== Proteome differences between human Huh-7 Lunet hepatoma cells and HEK293 cells (rows 1–257 of 1030) ==

Huh-7 Lunet hepatoma cells resist infection by o'nyong-nyong virus (ONNV), a mosquito-borne alphavirus related to chikungunya virus, whereas HEK293 embryonic kidney cells support it. Whole-cell proteomes of the two untreated lines were compared to find host factors that could explain the difference. One candidate is FHL1, a four-and-a-half-LIM-domain protein that binds the viral nsP3 protein and supports alphavirus RNA replication.

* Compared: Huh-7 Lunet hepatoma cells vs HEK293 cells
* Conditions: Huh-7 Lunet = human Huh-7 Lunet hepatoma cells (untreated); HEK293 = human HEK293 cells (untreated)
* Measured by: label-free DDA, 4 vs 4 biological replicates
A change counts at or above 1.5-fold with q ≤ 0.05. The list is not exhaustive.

Of 2484 proteins tested, 604 were higher and 426 lower in “Huh-7 Lunet” than in “HEK293”.

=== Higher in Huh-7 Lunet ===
* ALDH1A1 – Aldehyde dehydrogenase 1A1: 1800x, q=3e-06
* KRT18 – Keratin, type I cytoskeletal 18: 350x, q=6e-07
* KRT8 – Keratin, type II cytoskeletal 8: 140x, q=6e-08
* AHNAK – Neuroblast differentiation-associated protein AHNAK: 120x, q=2e-07
* SERPINB1 – Leukocyte elastase inhibitor: 22x, q=3e-06
* KIF21A – Kinesin-like protein KIF21A: 20x, q=5e-07
* UGDH – UDP-glucose 6-dehydrogenase: 19x, q=6e-08
* ANXA4 – Annexin A4: 17x, q=5e-06
* PC – Pyruvate carboxylase, mitochondrial: 16x, q=0.0001
* ACSL4 – Long-chain-fatty-acid--CoA ligase 4: 16x, q=6e-08
* HSPB1 – Heat shock protein beta-1: 15x, q=7e-08
* ANXA2/ANXA2P2 – Annexin A2: 14x, q=9e-08
* DPP3 – Dipeptidyl peptidase 3: 12x, q=6e-07
* ITGB1 – Integrin beta-1: 12x, q=8e-06
* ACADVL – Very long-chain specific acyl-CoA dehydrogenase, mitochondrial: 11x, q=7e-08
* DHCR7 – 7-dehydrocholesterol reductase: 11x, q=1e-07
* LRPAP1 – Alpha-2-macroglobulin receptor-associated protein: 9.1x, q=3e-07
* RPS6KA3 – Ribosomal protein S6 kinase alpha-3: 8.9x, q=5e-06
* CNN2 – Calponin-2: 8.8x, q=9e-07
* ATL3 – Atlastin-3: 8.8x, q=6e-07
* TMX2 – Thioredoxin-related transmembrane protein 2: 8.6x, q=1e-07
* GLUD1 – Glutamate dehydrogenase 1, mitochondrial: 8.4x, q=1e-07
* HMGCS1 – Hydroxymethylglutaryl-CoA synthase, cytoplasmic: 8.4x, q=7e-08
* IDH1 – Isocitrate dehydrogenase [NADP] cytoplasmic: 8.4x, q=4e-05
* RRBP1 – Ribosome-binding protein 1: 8.1x, q=3e-07
* DDAH2 – Putative hydrolase DDAH2: 7.8x, q=0.0002
* HSD17B11 – Estradiol 17-beta-dehydrogenase 11: 7x, q=9e-06
* DHCR24 – Delta(24)-sterol reductase: 6.7x, q=1e-06
* LAMC1 – Laminin subunit gamma-1: 6.6x, q=1e-05
* ACSL3 – Fatty acid CoA ligase Acsl3: 6.5x, q=1e-07
* PCYT2 – Ethanolamine-phosphate cytidylyltransferase: 6.5x, q=2e-05
* STRN3 – Striatin-3: 6.5x, q=5e-05
* PSPH – Phosphoserine phosphatase: 6.4x, q=1e-06
* PCYOX1 – Prenylcysteine oxidase 1: 6.4x, q=4e-06
* ME1 – NADP-dependent malic enzyme: 6.2x, q=2e-06
* SCARB1 – Scavenger receptor class B member 1: 6.2x, q=4e-05
* MGST1 – Microsomal glutathione S-transferase 1: 6x, q=4e-05
* ALCAM – CD166 antigen: 6x, q=1e-06
* PDLIM5 – PDZ and LIM domain protein 5: 6x, q=5e-06
* ACAA1 – 3-ketoacyl-CoA thiolase, peroxisomal: 6x, q=0.002
* CORO1B – Coronin-1B: 5.9x, q=4e-07
* MVD – Diphosphomevalonate decarboxylase: 5.8x, q=2e-06
* NHERF1 – Na(+)/H(+) exchange regulatory cofactor NHE-RF1: 5.6x, q=5e-06
* LMNA – Prelamin-A/C: 5.5x, q=5e-06
* DHRS7 – Dehydrogenase/reductase SDR family member 7: 5.5x, q=3e-06
* LSS – Lanosterol synthase: 5.5x, q=4e-07
* DIP2B – Disco-interacting protein 2 homolog B: 5.5x, q=2e-05
* PLD3 – 5'-3' exonuclease PLD3: 5.4x, q=4e-06
* CTSD – Cathepsin D: 5.2x, q=3e-06
* DECR1 – 2,4-dienoyl-CoA reductase [(3E)-enoyl-CoA-producing], mitochondrial: 4.9x, q=8e-06
* CAT – Catalase: 4.9x, q=1e-06
* SPTBN2 – Spectrin beta chain, non-erythrocytic 2: 4.8x, q=5e-05
* DBI – Acyl-CoA-binding protein: 4.8x, q=6e-06
* IRGQ – Immunity-related GTPase family Q protein: 4.8x, q=6e-05
* LPCAT3 – Lysophospholipid acyltransferase 5: 4.7x, q=8e-05
* SHTN1 – Shootin-1: 4.7x, q=7e-06
* ALDH3A2 – Aldehyde dehydrogenase family 3 member A2: 4.7x, q=8e-05
* P4HB – Protein disulfide-isomerase: 4.7x, q=1e-06
* IQGAP2 – Ras GTPase-activating-like protein IQGAP2: 4.6x, q=5e-06
* UGP2 – UTP--glucose-1-phosphate uridylyltransferase: 4.5x, q=2e-05
* TJP2 – Tight junction protein 2: 4.4x, q=2e-06
* HP1BP3 – Heterochromatin protein 1-binding protein 3: 4.4x, q=0.0001
* IDH2 – Isocitrate dehydrogenase [NADP], mitochondrial: 4.4x, q=0.001
* SPTBN1 – Spectrin beta chain, non-erythrocytic 1: 4.4x, q=4e-07
* SQSTM1 – Sequestosome-1: 4.4x, q=0.0001
* NADK2 – NAD kinase 2, mitochondrial: 4.3x, q=1e-05
* SCP2 – Sterol carrier protein 2: 4.2x, q=2e-06
* ECH1 – Delta(3,5)-Delta(2,4)-dienoyl-CoA isomerase, mitochondrial: 4.2x, q=0.0001
* CPNE1 – Copine-1: 4.2x, q=4e-05

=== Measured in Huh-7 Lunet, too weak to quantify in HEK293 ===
* AKR1C1 – Aldo-keto reductase family 1 member C1: 4/4 replicates
* H1-5 – Histone H1.5: 4/4 replicates
* FABP1 – Fatty acid-binding protein, liver: 4/4 replicates
* AKR1C2 – Aldo-keto reductase family 1 member C2: 4/4 replicates
* SFN – 14-3-3 protein sigma: 4/4 replicates
* AGR2 – Anterior gradient protein 2 homolog: 4/4 replicates
* S100P – Protein S100-P: 4/4 replicates
* PSAP – Prosaposin: 4/4 replicates
* SLC39A14 – Metal cation symporter ZIP14: 4/4 replicates
* PRXL2A – Peroxiredoxin-like 2A: 4/4 replicates
* FADS2 – Acyl-CoA 6-desaturase: 4/4 replicates
* VSNL1 – Visinin-like protein 1: 4/4 replicates
* MTTP – Microsomal triglyceride transfer protein large subunit: 4/4 replicates
* MGLL – Monoglyceride lipase: 4/4 replicates
* FKBP11 – Peptidyl-prolyl cis-trans isomerase FKBP11: 4/4 replicates
* CPS1 – Carbamoyl-phosphate synthase [ammonia], mitochondrial: 4/4 replicates
* VIL1 – Villin-1: 4/4 replicates
* PON2 – Serum paraoxonase/arylesterase 2: 4/4 replicates
* A1CF – APOBEC1 complementation factor: 4/4 replicates
* CLGN – Calmegin: 4/4 replicates
* VAPA – Vesicle-associated membrane protein-associated protein A: 4/4 replicates
* AGMAT – Guanidino acid hydrolase, mitochondrial: 4/4 replicates
* AADAC – Arylacetamide deacetylase: 4/4 replicates
* DUSP9 – Dual specificity protein phosphatase 9: 4/4 replicates
* BCAM – Basal cell adhesion molecule: 4/4 replicates
* PLIN2 – Perilipin-2: 4/4 replicates
* NQO1 – NAD(P)H dehydrogenase [quinone] 1: 4/4 replicates
* DCUN1D1 – DCN1-like protein 1: 4/4 replicates
* HNMT – Histamine N-methyltransferase: 4/4 replicates
* GPC3 – Glypican-3: 4/4 replicates
* HGD – Homogentisate 1,2-dioxygenase: 4/4 replicates
* ARID3A – AT-rich interactive domain-containing protein 3A: 4/4 replicates
* STOM – Stomatin: 4/4 replicates
* ALDH4A1 – Delta-1-pyrroline-5-carboxylate dehydrogenase, mitochondrial: 4/4 replicates
* ATP1B1 – Sodium/potassium-transporting ATPase subunit beta-1: 4/4 replicates
* ASL – Argininosuccinate lyase: 4/4 replicates
* ITGAV – Integrin alpha-V: 4/4 replicates
* PECR – Peroxisomal trans-2-enoyl-CoA reductase: 4/4 replicates
* CTSB – Cathepsin B: 4/4 replicates
* RAB8B – Ras-related protein Rab-8B: 4/4 replicates
* ACY1 – Aminoacylase-1: 4/4 replicates
* PSMD5 – 26S proteasome non-ATPase regulatory subunit 5: 4/4 replicates
* APOE – Apolipoprotein E: 4/4 replicates
* CLU – Clusterin: 4/4 replicates
* MAOB – Amine oxidase [flavin-containing] B: 4/4 replicates
* FN1 – Fibronectin: 4/4 replicates
* INPP1 – Inositol polyphosphate 1-phosphatase: 4/4 replicates
* SPATS2L – SPATS2-like protein: 4/4 replicates
* CSRP1 – Cysteine and glycine-rich protein 1: 4/4 replicates
* ICAM1 – Intercellular adhesion molecule 1: 4/4 replicates
* ERLIN1 – Erlin-1: 4/4 replicates
* ITM2B – Integral membrane protein 2B: 4/4 replicates
* LIN28B – Protein lin-28 homolog B: 4/4 replicates
* NAPRT – Nicotinate phosphoribosyltransferase: 4/4 replicates
* MPC2 – Mitochondrial pyruvate carrier 2: 4/4 replicates
* PDZK1/PDZK1P1 – Na(+)/H(+) exchange regulatory cofactor NHE-RF3: 4/4 replicates
* ST6GAL1 – Beta-galactoside alpha-2,6-sialyltransferase 1: 4/4 replicates
* SARDH – Sarcosine dehydrogenase, mitochondrial: 4/4 replicates
* PTGR1 – Prostaglandin reductase 1: 4/4 replicates
* FABP3 – Fatty acid-binding protein, heart: 4/4 replicates
* TMT1A – Thiol S-methyltransferase TMT1A: 4/4 replicates
* LGALS3 – Galectin-3: 4/4 replicates
* ACSF2 – Medium-chain acyl-CoA ligase ACSF2, mitochondrial: 4/4 replicates
* ANPEP – Aminopeptidase N: 4/4 replicates
* ENTPD5 – Nucleoside diphosphate phosphatase ENTPD5: 4/4 replicates
* MAN2A1 – Alpha-mannosidase 2: 4/4 replicates
* ACSS3 – Acyl-CoA synthetase short-chain family member 3, mitochondrial: 4/4 replicates
* PEG10 – Retrotransposon-derived protein PEG10: 4/4 replicates
* IL18 – Interleukin-18: 4/4 replicates

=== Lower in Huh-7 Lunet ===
* VIM – Vimentin: 22x, q=6e-05
* HPRT1 – Hypoxanthine-guanine phosphoribosyltransferase: 12x, q=3e-07
* DSG2 – Desmoglein-2: 10x, q=4e-06
* MCMBP – Mini-chromosome maintenance complex-binding protein: 9.5x, q=1e-06
* HSPA1B/HSPA1A – Heat shock 70 kDa protein 1B: 9.5x, q=6e-08
* PSMD10 – 26S proteasome non-ATPase regulatory subunit 10: 9x, q=8e-06
* PITRM1 – Presequence protease, mitochondrial: 8.9x, q=0.0001
* YBX3 – Y-box-binding protein 3: 7.3x, q=0.0001
* NAA10 – N-alpha-acetyltransferase 10: 7.2x, q=1e-05
* HTATSF1 – 17S U2 SnRNP complex component HTATSF1: 7.1x, q=1e-05
* UTP14A – U3 small nucleolar RNA-associated protein 14 homolog A: 6.7x, q=6e-05
* MYH10 – Myosin-10: 6.1x, q=0.03
* GLMN – Glomulin: 5.9x, q=8e-05
* TRIP13 – Pachytene checkpoint protein 2 homolog: 5.8x, q=0.0006
* ALDH1B1 – Aldehyde dehydrogenase X, mitochondrial: 5.6x, q=0.004
* SMC3 – Structural maintenance of chromosomes protein 3: 5.3x, q=0.01
* AGL – Glycogen debranching enzyme: 5.1x, q=8e-05
* DIS3 – Exosome complex exonuclease RRP44: 5.1x, q=0.01
* DCTPP1 – dCTP pyrophosphatase 1: 5.1x, q=8e-06
* SMC1A – Structural maintenance of chromosomes protein 1A: 5.1x, q=0.01
* PFAS – Phosphoribosylformylglycinamidine synthase: 4.8x, q=0.001
* SLK – STE20-like serine/threonine-protein kinase: 4.8x, q=0.0002
* UTP20 – Small subunit processome component 20 homolog: 4.6x, q=0.0002
* ASNS – Asparagine synthetase [glutamine-hydrolyzing]: 4.5x, q=0.0001
* CDK4 – Cyclin-dependent kinase 4: 4.5x, q=0.003
* AGK – Acylglycerol kinase, mitochondrial: 4.5x, q=2e-05
* EPRS1 – Bifunctional glutamate/proline--tRNA ligase: 4.4x, q=0.02
* GMPS – GMP synthase [glutamine-hydrolyzing]: 4.2x, q=0.02
* LARS1 – Leucine--tRNA ligase, cytoplasmic: 4x, q=0.03
* PRMT5 – Protein arginine N-methyltransferase 5: 3.9x, q=0.0002
* SNX17 – Sorting nexin-17: 3.9x, q=8e-05
* NCDN – Neurochondrin: 3.9x, q=1e-05
* PLS3 – Plastin-3: 3.9x, q=2e-06
* DHX16 – Pre-mRNA-splicing factor ATP-dependent RNA helicase DHX16: 3.8x, q=0.0003
* MAP1B – Microtubule-associated protein 1B: 3.8x, q=8e-05
* MTHFD1L – Monofunctional C1-tetrahydrofolate synthase, mitochondrial: 3.6x, q=0.001
* KIF11 – Kinesin-like protein KIF11: 3.6x, q=0.0004
* PHGDH – D-3-phosphoglycerate dehydrogenase: 3.5x, q=0.0005
* NPEPPS – Puromycin-sensitive aminopeptidase: 3.5x, q=5e-05
* DUT – Deoxyuridine 5'-triphosphate nucleotidohydrolase, mitochondrial: 3.5x, q=3e-06
* IDH3A – Isocitrate dehydrogenase [NAD] subunit alpha, mitochondrial: 3.5x, q=0.001
* MTHFD2 – Bifunctional methylenetetrahydrofolate dehydrogenase/cyclohydrolase, mitochondrial: 3.4x, q=7e-05
* PRPF3 – U4/U6 small nuclear ribonucleoprotein Prp3: 3.4x, q=0.001
* LTA4H – Leukotriene A-4 hydrolase: 3.4x, q=4e-06
* NUP205 – Nuclear pore complex protein Nup205: 3.4x, q=0.03
* CTPS1 – CTP synthase 1: 3.3x, q=0.04
* UBLCP1 – Ubiquitin-like domain-containing CTD phosphatase 1: 3.3x, q=5e-05
* ABCF2 – ATP-binding cassette sub-family F member 2: 3.3x, q=3e-06
* NSF – Vesicle-fusing ATPase: 3.3x, q=0.04
* MIF – Macrophage migration inhibitory factor: 3.3x, q=4e-05
* GTPBP1 – GTP-binding protein 1: 3.2x, q=0.002
* CA2 – Carbonic anhydrase 2: 3.2x, q=5e-06
* FANCI – Fanconi anemia group I protein: 3.2x, q=0.005
* CUL4B – Cullin-4B: 3.2x, q=6e-05
* TBC1D4 – TBC1 domain family member 4: 3.2x, q=0.007
* EIF1 – Eukaryotic translation initiation factor 1: 3.1x, q=0.0004
* RNF2 – E3 ubiquitin-protein ligase RING2: 3.1x, q=6e-05
* SERPINB6 – Serpin B6: 3.1x, q=9e-05
* CIAPIN1 – Anamorsin: 3x, q=0.0002
* DFFA – DNA fragmentation factor subunit alpha: 3x, q=0.0002
* ACADM – Medium-chain specific acyl-CoA dehydrogenase, mitochondrial: 3x, q=0.005
* AK2 – Adenylate kinase 2, mitochondrial: 3x, q=1e-05
* SPAG9 – C-Jun-amino-terminal kinase-interacting protein 4: 3x, q=9e-05
* NUMA1 – Nuclear mitotic apparatus protein 1: 2.9x, q=0.0003
* OGT – UDP-N-acetylglucosamine--peptide N-acetylglucosaminyltransferase 110 kDa subunit: 2.9x, q=0.03
* PARP1 – Poly [ADP-ribose] polymerase 1: 2.9x, q=6e-05
* TSR1 – Pre-rRNA-processing protein TSR1 homolog: 2.9x, q=0.003
* HMOX1 – Heme oxygenase 1: 2.8x, q=0.0002
* RNF40 – E3 ubiquitin-protein ligase BRE1B: 2.8x, q=0.0002

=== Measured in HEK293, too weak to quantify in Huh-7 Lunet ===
* ENO2 – Gamma-enolase: 4/4 replicates
* KCTD12 – BTB/POZ domain-containing protein KCTD12: 4/4 replicates
* RPL22L1 – Ribosomal protein eL22-like: 4/4 replicates
* CKMT1A – Creatine kinase U-type, mitochondrial: 4/4 replicates
* FHL1 – Four and a half LIM domains protein 1: 4/4 replicates
* TBL3 – Transducin beta-like protein 3: 4/4 replicates
* CDKN2A – Cyclin-dependent kinase inhibitor 2A: 4/4 replicates
* IFT27 – Intraflagellar transport protein 27 homolog: 4/4 replicates
* CD81 – CD81 antigen: 4/4 replicates
* GLA – Alpha-galactosidase A: 4/4 replicates
* GINS4 – DNA replication complex GINS protein SLD5: 4/4 replicates
* GNL3 – Guanine nucleotide-binding protein-like 3: 4/4 replicates
* AMOT – Angiomotin: 4/4 replicates
* AASDHPPT – L-aminoadipate-semialdehyde dehydrogenase-phosphopantetheinyl transferase: 4/4 replicates
* EEF1A2 – Elongation factor 1-alpha 2: 4/4 replicates
* MDC1 – Mediator of DNA damage checkpoint protein 1: 4/4 replicates
* SCO2 – Protein SCO2 homolog, mitochondrial: 4/4 replicates
* SH3BGRL – Adapter SH3BGRL: 4/4 replicates
* HMGN5 – High mobility group nucleosome-binding domain-containing protein 5: 4/4 replicates
* NAF1 – H/ACA ribonucleoprotein complex non-core subunit NAF1: 4/4 replicates
* IRS4 – Insulin receptor substrate 4: 4/4 replicates
* HDDC2 – 5'-deoxynucleotidase HDDC2: 4/4 replicates
* UAP1 – UDP-N-acetylhexosamine pyrophosphorylase: 4/4 replicates
* PRPS2 – Ribose-phosphate pyrophosphokinase 2: 4/4 replicates
* CREBBP – CREB-binding protein: 4/4 replicates
* SCAMP1 – Secretory carrier-associated membrane protein 1: 4/4 replicates
* PDE12 – 2',5'-phosphodiesterase 12: 4/4 replicates
* LARS2 – Leucine--tRNA ligase, mitochondrial: 4/4 replicates
* SPART – Spartin: 4/4 replicates
* PBDC1 – Protein PBDC1: 4/4 replicates
* HLA-C – HLA class I histocompatibility antigen, C alpha chain: 4/4 replicates
* MRI1 – Methylthioribose-1-phosphate isomerase: 4/4 replicates
* COTL1 – Coactosin-like protein: 4/4 replicates
* CCDC43 – Coiled-coil domain-containing protein 43: 4/4 replicates
* COX7A2L – Cytochrome c oxidase subunit 7A2-like, mitochondrial: 4/4 replicates
* VAMP7 – Vesicle-associated membrane protein 7: 4/4 replicates
* IPO11 – Importin-11: 4/4 replicates
* KIFBP – KIF-binding protein: 4/4 replicates
* DCUN1D5 – DCN1-like protein 5: 4/4 replicates
* CA8 – Carbonic anhydrase-related protein: 4/4 replicates
* MPI – Mannose-6-phosphate isomerase: 4/4 replicates
* SGTB – Small glutamine-rich tetratricopeptide repeat-containing protein beta: 4/4 replicates
* MRPS17 – Small ribosomal subunit protein uS17m: 4/4 replicates
* DCAF7 – DDB1- and CUL4-associated factor 7: 4/4 replicates
* ZNF503 – Zinc finger protein 503: 4/4 replicates
* ARL2 – ADP-ribosylation factor-like protein 2: 4/4 replicates
* NEFM – Neurofilament medium polypeptide: 4/4 replicates
* IPO8 – Importin-8: 4/4 replicates
* OTUD6B – Deubiquitinase OTUD6B: 4/4 replicates
* RPIA – Ribose-5-phosphate isomerase: 4/4 replicates

Proteins higher in Lunet cells include hepatic and epithelial markers such as FABP1, MTTP, keratins 8 and 18 and ALDH1A1, while vimentin, gamma-enolase and mitochondrial creatine kinase are higher in HEK293 cells. FHL1 and CD81 were detected in HEK293 cells but not in Lunet cells. Because these are unrelated lines from different tissues, most differences reflect cell lineage rather than virus permissivity.